Title: Protein content of wild-type mouse liver (rows 1–186 of 8597)

Liver tissue from a wild-type mouse was lysed, digested with trypsin and measured by label-free data-independent acquisition mass spectrometry. It served as the control in a study of mice lacking PCMT1, an enzyme that converts damaged isoaspartate residues back to aspartate.

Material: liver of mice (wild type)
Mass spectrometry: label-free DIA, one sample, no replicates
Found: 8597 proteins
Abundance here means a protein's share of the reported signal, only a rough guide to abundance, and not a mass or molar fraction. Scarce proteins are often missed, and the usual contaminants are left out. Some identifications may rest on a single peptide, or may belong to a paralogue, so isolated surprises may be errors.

{"Gene": "Hbb-b1", "Name": "Hemoglobin subunit beta-1", "Share (%)": 1.5}
{"Gene": "Adh1", "Name": "Alcohol dehydrogenase 1", "Share (%)": 1.2}
{"Gene": "Hba", "Name": "Hemoglobin subunit alpha", "Share (%)": 1.2}
{"Gene": "Bhmt", "Name": "Betaine--homocysteine S-methyltransferase 1", "Share (%)": 1.1}
{"Gene": "Eef1a1", "Name": "Elongation factor 1-alpha 1", "Share (%)": 0.88}
{"Gene": "Aldob", "Name": "Fructose-bisphosphate aldolase B", "Share (%)": 0.78}
{"Gene": "Atp5f1a", "Name": "ATP synthase F(1) complex subunit alpha, mitochondrial", "Share (%)": 0.78}
{"Gene": "Alb", "Name": "Albumin", "Share (%)": 0.73}
{"Gene": "Atp5f1b", "Name": "ATP synthase F(1) complex catalytic subunit beta, mitochondrial", "Share (%)": 0.72}
{"Gene": "Hmgcs2", "Name": "Hydroxymethylglutaryl-CoA synthase, mitochondrial", "Share (%)": 0.68}
{"Gene": "Prdx1", "Name": "Peroxiredoxin-1", "Share (%)": 0.65}
{"Gene": "Sod1", "Name": "Superoxide dismutase [Cu-Zn]", "Share (%)": 0.63}
{"Gene": "Ass1", "Name": "Argininosuccinate synthase", "Share (%)": 0.62}
{"Gene": "Eno1", "Name": "Alpha-enolase", "Share (%)": 0.6}
{"Gene": "Fabp1", "Name": "Fatty acid-binding protein, liver", "Share (%)": 0.55}
{"Gene": "Gsta3", "Name": "Glutathione S-transferase A3", "Share (%)": 0.53}
{"Gene": "Ldha", "Name": "L-lactate dehydrogenase A chain", "Share (%)": 0.52}
{"Gene": "Aldh2", "Name": "Aldehyde dehydrogenase, mitochondrial", "Share (%)": 0.52}
{"Gene": "Ahcy", "Name": "Adenosylhomocysteinase", "Share (%)": 0.51}
{"Gene": "Glud1", "Name": "Glutamate dehydrogenase 1, mitochondrial", "Share (%)": 0.5}
{"Gene": "Rgn", "Name": "Regucalcin", "Share (%)": 0.49}
{"Gene": "Gapdh", "Name": "Glyceraldehyde-3-phosphate dehydrogenase", "Share (%)": 0.48}
{"Gene": "Arg1", "Name": "Arginase-1", "Share (%)": 0.48}
{"Gene": "Actb", "Name": "Actin, cytoplasmic 1", "Share (%)": 0.47}
{"Gene": "Cps1", "Name": "Carbamoyl-phosphate synthase [ammonia], mitochondrial", "Share (%)": 0.47}
{"Gene": "Sord", "Name": "Sorbitol dehydrogenase", "Share (%)": 0.47}
{"Gene": "Hspd1", "Name": "60 kDa heat shock protein, mitochondrial", "Share (%)": 0.44}
{"Gene": "Acaa2", "Name": "3-ketoacyl-CoA thiolase, mitochondrial", "Share (%)": 0.43}
{"Gene": "Cyb5a", "Name": "Cytochrome b5", "Share (%)": 0.42}
{"Gene": "Adk", "Name": "Adenosine kinase", "Share (%)": 0.41}
{"Gene": "P4hb", "Name": "Protein disulfide-isomerase", "Share (%)": 0.4}
{"Gene": "Ddt", "Name": "D-dopachrome decarboxylase", "Share (%)": 0.38}
{"Gene": "Fah", "Name": "Fumarylacetoacetase", "Share (%)": 0.38}
{"Gene": "Got2", "Name": "Aspartate aminotransferase, mitochondrial", "Share (%)": 0.36}
{"Gene": "Hspe1", "Name": "10 kDa heat shock protein, mitochondrial", "Share (%)": 0.36}
{"Gene": "Etfa", "Name": "Electron transfer flavoprotein subunit alpha, mitochondrial", "Share (%)": 0.35}
{"Gene": "Pgk1", "Name": "Phosphoglycerate kinase 1", "Share (%)": 0.34}
{"Gene": "Ppia", "Name": "Peptidyl-prolyl cis-trans isomerase A", "Share (%)": 0.34}
{"Gene": "Selenbp2", "Name": "Selenium-binding protein 2", "Share (%)": 0.32}
{"Gene": "Scp2", "Name": "Sterol carrier protein 2", "Share (%)": 0.31}
{"Gene": "Idh1", "Name": "Isocitrate dehydrogenase [NADP] cytoplasmic", "Share (%)": 0.3}
{"Gene": "Calr", "Name": "Calreticulin", "Share (%)": 0.29}
{"Gene": "Fbp1", "Name": "Fructose-1,6-bisphosphatase 1", "Share (%)": 0.29}
{"Gene": "Mdh2", "Name": "Malate dehydrogenase, mitochondrial", "Share (%)": 0.29}
{"Gene": "Rida", "Name": "2-iminobutanoate/2-iminopropanoate deaminase", "Share (%)": 0.27}
{"Gene": "Rps13", "Name": "Small ribosomal subunit protein uS15", "Share (%)": 0.25}
{"Gene": "Slc25a5", "Name": "ADP/ATP translocase 2", "Share (%)": 0.25}
{"Gene": "Acox1", "Name": "Peroxisomal acyl-coenzyme A oxidase 1", "Share (%)": 0.25}
{"Gene": "Aldh6a1", "Name": "Methylmalonate-semialdehyde/malonate-semialdehyde dehydrogenase [acylating], mitochondrial", "Share (%)": 0.24}
{"Gene": "Prdx6", "Name": "Peroxiredoxin-6", "Share (%)": 0.23}
{"Gene": "Tst", "Name": "Thiosulfate sulfurtransferase", "Share (%)": 0.23}
{"Gene": "Adh5", "Name": "Alcohol dehydrogenase class-3", "Share (%)": 0.23}
{"Gene": "Ugt1a9", "Name": "UDP-glucuronosyltransferase 1A9", "Share (%)": 0.23}
{"Gene": "Hspa1l", "Name": "Heat shock 70 kDa protein 1-like", "Share (%)": 0.22}
{"Gene": "Bdh1", "Name": "D-beta-hydroxybutyrate dehydrogenase, mitochondrial", "Share (%)": 0.22}
{"Gene": "Gstz1", "Name": "Maleylacetoacetate isomerase", "Share (%)": 0.22}
{"Gene": "Fabp5", "Name": "Fatty acid-binding protein 5", "Share (%)": 0.22}
{"Gene": "Tpi1", "Name": "Triosephosphate isomerase", "Share (%)": 0.22}
{"Gene": "Otc", "Name": "Ornithine transcarbamylase, mitochondrial", "Share (%)": 0.22}
{"Gene": "Sult1a1", "Name": "Sulfotransferase 1A1", "Share (%)": 0.22}
{"Gene": "Hsd11b1", "Name": "11-beta-hydroxysteroid dehydrogenase 1", "Share (%)": 0.22}
{"Gene": "Gstm3", "Name": "Glutathione S-transferase Mu 3", "Share (%)": 0.21}
{"Gene": "Ugt1a1", "Name": "UDP-glucuronosyltransferase 1A1", "Share (%)": 0.21}
{"Gene": "Atp5pd", "Name": "ATP synthase peripheral stalk subunit d, mitochondrial", "Share (%)": 0.21}
{"Gene": "Acadl", "Name": "Long-chain specific acyl-CoA dehydrogenase, mitochondrial", "Share (%)": 0.21}
{"Gene": "Acat2", "Name": "Acetyl-CoA acetyltransferase, cytosolic", "Share (%)": 0.21}
{"Gene": "Hspa5", "Name": "Endoplasmic reticulum chaperone BiP", "Share (%)": 0.21}
{"Gene": "Agxt", "Name": "Alanine--glyoxylate aminotransferase", "Share (%)": 0.21}
{"Gene": "Prdx5", "Name": "Peroxiredoxin-5, mitochondrial", "Share (%)": 0.21}
{"Gene": "Ca3", "Name": "Carbonic anhydrase 3", "Share (%)": 0.21}
{"Gene": "Pdia3", "Name": "Protein disulfide-isomerase A3", "Share (%)": 0.2}
{"Gene": "Mpc2", "Name": "Mitochondrial pyruvate carrier 2", "Share (%)": 0.2}
{"Gene": "Pc", "Name": "Pyruvate carboxylase, mitochondrial", "Share (%)": 0.2}
{"Gene": "Rpl7", "Name": "Large ribosomal subunit protein uL30", "Share (%)": 0.2}
{"Gene": "Hsp90ab1", "Name": "Heat shock protein HSP 90-beta", "Share (%)": 0.2}
{"Gene": "Eef2", "Name": "Elongation factor 2", "Share (%)": 0.2}
{"Gene": "Hadh", "Name": "Hydroxyacyl-coenzyme A dehydrogenase, mitochondrial", "Share (%)": 0.2}
{"Gene": "Cyp2c29", "Name": "Cytochrome P450 2C29", "Share (%)": 0.19}
{"Gene": "Pcbd1", "Name": "Pterin-4-alpha-carbinolamine dehydratase", "Share (%)": 0.19}
{"Gene": "Cox5b", "Name": "Cytochrome c oxidase subunit 5B, mitochondrial", "Share (%)": 0.19}
{"Gene": "Apoa1", "Name": "Apolipoprotein A-I", "Share (%)": 0.19}
{"Gene": "Gstp1", "Name": "Glutathione S-transferase P 1", "Share (%)": 0.19}
{"Gene": "Mtarc2", "Name": "Mitochondrial amidoxime reducing component 2", "Share (%)": 0.19}
{"Gene": "Mgst1", "Name": "Microsomal glutathione S-transferase 1", "Share (%)": 0.19}
{"Gene": "Rpl4", "Name": "Large ribosomal subunit protein uL4", "Share (%)": 0.18}
{"Gene": "Hpd", "Name": "4-hydroxyphenylpyruvate dioxygenase", "Share (%)": 0.18}
{"Gene": "Cox6a1", "Name": "Cytochrome c oxidase subunit 6A1, mitochondrial", "Share (%)": 0.18}
{"Gene": "H2ac4/H2ac6/H2ac7/…", "Name": "Histone H2A type 1-B", "Share (%)": 0.18}
{"Gene": "Cat", "Name": "Catalase", "Share (%)": 0.18}
{"Gene": "Cyp2d26", "Name": "Cytochrome P450 2D26", "Share (%)": 0.18}
{"Gene": "Rpl7a", "Name": "Large ribosomal subunit protein eL8", "Share (%)": 0.18}
{"Gene": "Hoga1", "Name": "4-hydroxy-2-oxoglutarate aldolase, mitochondrial", "Share (%)": 0.18}
{"Gene": "Acsl5", "Name": "Long-chain-fatty-acid--CoA ligase 5", "Share (%)": 0.18}
{"Gene": "Hspa9", "Name": "Stress-70 protein, mitochondrial", "Share (%)": 0.17}
{"Gene": "Gpd1", "Name": "Glycerol-3-phosphate dehydrogenase [NAD(+)], cytoplasmic", "Share (%)": 0.17}
{"Gene": "Acaa1b", "Name": "3-ketoacyl-CoA thiolase B, peroxisomal", "Share (%)": 0.17}
{"Gene": "H1-3", "Name": "Histone H1.3", "Share (%)": 0.17}
{"Gene": "Atp5mf", "Name": "ATP synthase F(0) complex subunit f, mitochondrial", "Share (%)": 0.16}
{"Gene": "Acads", "Name": "Short-chain specific acyl-CoA dehydrogenase, mitochondrial", "Share (%)": 0.16}
{"Gene": "Rps8", "Name": "Small ribosomal subunit protein eS8", "Share (%)": 0.16}
{"Gene": "Tkfc", "Name": "Triokinase/FMN cyclase", "Share (%)": 0.16}
{"Gene": "Pgrmc1", "Name": "Membrane-associated progesterone receptor component 1", "Share (%)": 0.16}
{"Gene": "H2bc7/H2bc3/H2bc12/…", "Name": "Histone H2B type 1-F/J/L", "Share (%)": 0.16}
{"Gene": "Rpl23a", "Name": "Large ribosomal subunit protein uL23", "Share (%)": 0.16}
{"Gene": "Ces1d", "Name": "Carboxylesterase 1D", "Share (%)": 0.16}
{"Gene": "Aldh1l1", "Name": "Cytosolic 10-formyltetrahydrofolate dehydrogenase", "Share (%)": 0.16}
{"Gene": "Hadha", "Name": "Trifunctional enzyme subunit alpha, mitochondrial", "Share (%)": 0.16}
{"Gene": "Asl", "Name": "Argininosuccinate lyase", "Share (%)": 0.16}
{"Gene": "Rplp0", "Name": "Large ribosomal subunit protein uL10", "Share (%)": 0.15}
{"Gene": "Sptbn1", "Name": "Spectrin beta chain, non-erythrocytic 1", "Share (%)": 0.15}
{"Gene": "Ppib", "Name": "Peptidyl-prolyl cis-trans isomerase B", "Share (%)": 0.15}
{"Gene": "Rdh7", "Name": "Retinol dehydrogenase 7", "Share (%)": 0.15}
{"Gene": "Atp5f1c", "Name": "ATP synthase F(1) complex subunit gamma, mitochondrial", "Share (%)": 0.15}
{"Gene": "Hint1", "Name": "Adenosine 5'-monophosphoramidase HINT1", "Share (%)": 0.15}
{"Gene": "Ugp2", "Name": "UTP--glucose-1-phosphate uridylyltransferase", "Share (%)": 0.15}
{"Gene": "Ivd", "Name": "Isovaleryl-CoA dehydrogenase, mitochondrial", "Share (%)": 0.15}
{"Gene": "Akr1c6", "Name": "Estradiol 17 beta-dehydrogenase 5", "Share (%)": 0.15}
{"Gene": "Gpx1", "Name": "Glutathione peroxidase 1", "Share (%)": 0.15}
{"Gene": "Ak2", "Name": "Adenylate kinase 2, mitochondrial", "Share (%)": 0.15}
{"Gene": "Socs6", "Name": "Suppressor of cytokine signaling 6", "Share (%)": 0.15}
{"Gene": "Aldh1l2", "Name": "Mitochondrial 10-formyltetrahydrofolate dehydrogenase", "Share (%)": 0.15}
{"Gene": "Fau", "Name": "Ubiquitin-like FUBI-ribosomal protein eS30 fusion protein", "Share (%)": 0.14}
{"Gene": "Cox5a", "Name": "Cytochrome c oxidase subunit 5A, mitochondrial", "Share (%)": 0.14}
{"Gene": "Pgm1", "Name": "Phosphoglucomutase-1", "Share (%)": 0.14}
{"Gene": "Gstm1", "Name": "Glutathione S-transferase Mu 1", "Share (%)": 0.14}
{"Gene": "Gstt1", "Name": "Glutathione S-transferase theta-1", "Share (%)": 0.14}
{"Gene": "Tubb4b", "Name": "Tubulin beta-4B chain", "Share (%)": 0.14}
{"Gene": "Tuba1b", "Name": "Tubulin alpha-1B chain", "Share (%)": 0.14}
{"Gene": "Atp5f1d", "Name": "ATP synthase F(1) complex subunit delta, mitochondrial", "Share (%)": 0.14}
{"Gene": "Eno2", "Name": "Gamma-enolase", "Share (%)": 0.14}
{"Gene": "Ndrg2", "Name": "Protein NDRG2", "Share (%)": 0.14}
{"Gene": "Aadac", "Name": "Arylacetamide deacetylase", "Share (%)": 0.14}
{"Gene": "Atox1", "Name": "Copper transport protein ATOX1", "Share (%)": 0.14}
{"Gene": "Rplp1", "Name": "Large ribosomal subunit protein P1", "Share (%)": 0.14}
{"Gene": "Cyp2e1", "Name": "Cytochrome P450 2E1", "Share (%)": 0.13}
{"Gene": "Hsp90b1", "Name": "Endoplasmin", "Share (%)": 0.13}
{"Gene": "Cox7a2", "Name": "Cytochrome c oxidase subunit 7A2, mitochondrial", "Share (%)": 0.13}
{"Gene": "Acat1", "Name": "Acetyl-CoA acetyltransferase, mitochondrial", "Share (%)": 0.13}
{"Gene": "Tf", "Name": "Serotransferrin", "Share (%)": 0.13}
{"Gene": "Suclg2", "Name": "Succinate--CoA ligase [GDP-forming] subunit beta, mitochondrial", "Share (%)": 0.13}
{"Gene": "Rps9", "Name": "Small ribosomal subunit protein uS4", "Share (%)": 0.13}
{"Gene": "Abhd14b", "Name": "Putative protein-lysine deacylase ABHD14B", "Share (%)": 0.13}
{"Gene": "H1-4", "Name": "Histone H1.4", "Share (%)": 0.13}
{"Gene": "Rps6", "Name": "Small ribosomal subunit protein eS6", "Share (%)": 0.13}
{"Gene": "Nipsnap1", "Name": "Protein NipSnap homolog 1", "Share (%)": 0.13}
{"Gene": "Grhpr", "Name": "Glyoxylate reductase/hydroxypyruvate reductase", "Share (%)": 0.13}
{"Gene": "Sh3d21", "Name": "SH3 domain-containing protein 21", "Share (%)": 0.13}
{"Gene": "Mthfd1", "Name": "C-1-tetrahydrofolate synthase, cytoplasmic", "Share (%)": 0.12}
{"Gene": "Phb2", "Name": "Prohibitin-2", "Share (%)": 0.12}
{"Gene": "Mif", "Name": "Macrophage migration inhibitory factor", "Share (%)": 0.12}
{"Gene": "Sardh", "Name": "Sarcosine dehydrogenase, mitochondrial", "Share (%)": 0.12}
{"Gene": "Cyb5r3", "Name": "NADH-cytochrome b5 reductase 3", "Share (%)": 0.12}
{"Gene": "Aifm1", "Name": "Apoptosis-inducing factor 1, mitochondrial", "Share (%)": 0.12}
{"Gene": "Shmt1", "Name": "Serine hydroxymethyltransferase, cytosolic", "Share (%)": 0.12}
{"Gene": "Cyc1", "Name": "Cytochrome c1, heme protein, mitochondrial", "Share (%)": 0.12}
{"Gene": "Phb1", "Name": "Prohibitin 1", "Share (%)": 0.12}
{"Gene": "Eef1d", "Name": "Elongation factor 1-delta", "Share (%)": 0.12}
{"Gene": "Rpsa", "Name": "Small ribosomal subunit protein uS2", "Share (%)": 0.12}
{"Gene": "Mdh1", "Name": "Malate dehydrogenase, cytoplasmic", "Share (%)": 0.12}
{"Gene": "Hspa8", "Name": "Heat shock cognate 71 kDa protein", "Share (%)": 0.12}
{"Gene": "Uqcrc1", "Name": "Cytochrome b-c1 complex subunit 1, mitochondrial", "Share (%)": 0.12}
{"Gene": "Rps3", "Name": "Small ribosomal subunit protein uS3", "Share (%)": 0.11}
{"Gene": "Anxa5", "Name": "Annexin A5", "Share (%)": 0.11}
{"Gene": "Hibadh", "Name": "3-hydroxyisobutyrate dehydrogenase, mitochondrial", "Share (%)": 0.11}
{"Gene": "Cfl1", "Name": "Cofilin-1", "Share (%)": 0.11}
{"Gene": "Cox4i1", "Name": "Cytochrome c oxidase subunit 4 isoform 1, mitochondrial", "Share (%)": 0.11}
{"Gene": "Ugt2b17", "Name": "UDP-glucuronosyltransferase 2B17", "Share (%)": 0.11}
{"Gene": "Rps19", "Name": "Small ribosomal subunit protein eS19", "Share (%)": 0.11}
{"Gene": "Rpl27a", "Name": "Large ribosomal subunit protein uL15", "Share (%)": 0.11}
{"Gene": "Rps12", "Name": "Small ribosomal subunit protein eS12", "Share (%)": 0.11}
{"Gene": "Rps11", "Name": "Small ribosomal subunit protein uS17", "Share (%)": 0.11}
{"Gene": "Eif4a1", "Name": "Eukaryotic initiation factor 4A-I", "Share (%)": 0.11}
{"Gene": "Sucla2", "Name": "Succinate--CoA ligase [ADP-forming] subunit beta, mitochondrial", "Share (%)": 0.11}
{"Gene": "Gnmt", "Name": "Glycine N-methyltransferase", "Share (%)": 0.11}
{"Gene": "Myo15a", "Name": "Unconventional myosin-XV", "Share (%)": 0.11}
{"Gene": "Cth", "Name": "Cystathionine gamma-lyase", "Share (%)": 0.11}
{"Gene": "Acsf2", "Name": "Medium-chain acyl-CoA ligase ACSF2, mitochondrial", "Share (%)": 0.11}
{"Gene": "Acsl1", "Name": "Long-chain-fatty-acid--CoA ligase 1", "Share (%)": 0.11}
{"Gene": "Gsto1", "Name": "Glutathione S-transferase omega-1", "Share (%)": 0.11}
{"Gene": "Etfdh", "Name": "Electron transfer flavoprotein-ubiquinone oxidoreductase, mitochondrial", "Share (%)": 0.11}
{"Gene": "Ephx2", "Name": "Bifunctional epoxide hydrolase 2", "Share (%)": 0.11}
{"Gene": "Shmt2", "Name": "Serine hydroxymethyltransferase, mitochondrial", "Share (%)": 0.11}
{"Gene": "Suclg1", "Name": "Succinate--CoA ligase [ADP/GDP-forming] subunit alpha, mitochondrial", "Share (%)": 0.11}
{"Gene": "Hadhb", "Name": "Trifunctional enzyme subunit beta, mitochondrial", "Share (%)": 0.11}
{"Gene": "Kyat3", "Name": "Kynurenine--oxoglutarate transaminase 3", "Share (%)": 0.11}
{"Gene": "Rpl12", "Name": "Large ribosomal subunit protein uL11", "Share (%)": 0.11}

Hepatocyte metabolism dominates: urea-cycle enzymes (argininosuccinate synthase, arginase-1, carbamoyl-phosphate synthase), methionine-cycle enzymes such as betaine-homocysteine methyltransferase and adenosylhomocysteinase, ketogenic HMG-CoA synthase 2 and liver fatty acid-binding protein. Hemoglobin near the top comes from blood retained in this highly perfused organ.